Candida albicans Uncharacterized protein (orf19.8577) [Q5A4Y4]

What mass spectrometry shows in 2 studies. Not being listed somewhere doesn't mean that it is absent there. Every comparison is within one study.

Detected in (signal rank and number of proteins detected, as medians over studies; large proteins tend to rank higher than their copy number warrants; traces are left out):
* cultured cells [no. 1700 of 3300 (1 study)]
* bone marrow-derived macrophages (Mus musculus with Candida albicans) [no. 4900 of 9300 (1 study)]

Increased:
* Spider medium vs YNB minimal medium [Candida albicans SC5314 cells]: 2.1× (n=4)